## LOC100777627 Translation elongation factor EF1B beta/delta subunit guanine nucleotide exchange domain-containing protein, Glycine max

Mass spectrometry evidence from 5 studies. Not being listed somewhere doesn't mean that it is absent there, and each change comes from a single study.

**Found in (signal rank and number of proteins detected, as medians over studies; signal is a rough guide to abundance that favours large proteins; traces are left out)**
- radicle [#63 of 3100 (1 study)]
- alternative protein food [#92 of 4300 (1 study)]
- root [#230 of 5500 (1 study)]
- leaf [#240 of 4500 (2 studies, 220 to 270)]